**Metabolites identified in pooled tissues of the cycad Cycas revoluta**

Cycas revoluta, the sago cycad, is a gymnosperm from an ancient seed-plant lineage that is widely grown as an ornamental. Extracts from several of its tissues were analysed by liquid chromatography with tandem mass spectrometry, and compounds were named by matching fragment spectra to reference libraries after redundant spectra were removed.

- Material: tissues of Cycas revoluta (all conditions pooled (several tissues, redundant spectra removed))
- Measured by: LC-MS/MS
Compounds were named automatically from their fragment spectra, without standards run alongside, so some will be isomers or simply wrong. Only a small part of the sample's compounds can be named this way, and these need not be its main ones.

2-Isopropylmalic acid; 4-Guanidinobutanoic acid; 4-Oxododecanedioic acid; 5'-Methylthioadenosine; Adenine; Azelaic acid; Choline; Citramalic acid; Citric acid; Dihydrokaempferol; Epigallocatechin; FMN; GABA; Glutamic acid; Guanosine; Hypaphorine; Loliolide; Malic acid; N-Acetylphenylalanine; N6,N6,N6-Trimethyllysine; N6-Threonylcarbamoyladenosine; Pantothenic acid; Phenylacetic acid; Phenylalanine; Pinoresinol; Pyridoxine; Quinic acid; Secoisolariciresinol.
Sinapic acid; Tetrahydrodehydrodiconiferyl alcohol; Tryptophan; Vicenin 2.

Besides central metabolites such as citric, malic and glutamic acid, the list includes phenylpropanoid-derived compounds, namely the lignans pinoresinol and secoisolariciresinol and the flavonoids dihydrokaempferol, epigallocatechin and vicenin 2. Because tissues were pooled, the list cannot say which organ a given compound comes from.